RE73736p (spoon), Drosophila melanogaster

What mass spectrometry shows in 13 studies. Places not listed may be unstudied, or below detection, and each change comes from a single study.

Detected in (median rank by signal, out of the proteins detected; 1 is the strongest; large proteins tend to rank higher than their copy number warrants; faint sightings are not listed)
• flight muscle  #1300 of 2200 (1 study)
• prepupa  #3700 of 6900 (1 study)
• testis  #3500 of 5700 (1 study)
• whole body  #3200 of 4900 (2 studies, 1800 to 4600)

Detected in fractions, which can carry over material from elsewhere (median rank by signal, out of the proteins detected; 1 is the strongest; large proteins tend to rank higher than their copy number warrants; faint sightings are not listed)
• Kc167 cells, nucleus  #790 of 3600 (1 study)
• L2-4 cells, final pellet  #850 of 3300 (1 study)
• S2 cells, lipid droplets  #1000 of 4100 (1 study)

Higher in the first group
• dissected guts of adult female Drosophila melanogaster | P. entomophila infection (16 h) vs uninfected | 2.2× (n=5)
• Drosophila S2R+ cells | Fl(2)d knockdown vs lacZ control knockdown | quantified only in Fl(2)d knockdown (n=4)

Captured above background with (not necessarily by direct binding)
• NeutrAvidin pull-downs of biotinylated proteins from fat body of Drosophila melanogaster larvae 0 h after wing imaginal disc ablation | cytosolic V5-TurboID vs lacZ without TurboID | 14× (n=3)
• NeutrAvidin pull-downs of biotinylated proteins from fat body of non-ablated Drosophila melanogaster larvae, sampled at the 0 h time point | Golgi Mgat2-TurboID vs lacZ without TurboID | 3× (n=3)
• NeutrAvidin pull-downs of biotinylated proteins from fat body of non-ablated Drosophila melanogaster larvae, sampled at the 0 h time point | cytosolic V5-TurboID vs lacZ without TurboID | 38× (n=3)
• immunoprecipitates from DTME-crosslinked ovaries of Drosophila melanogaster | Zuc IP vs OreR control IP | 6.9× (n=3)
• ovaries of transgenic Drosophila melanogaster expressing TurboID fusions | Zucchini-TurboID pull-down vs NES-TurboID control | 5.4× (n=6)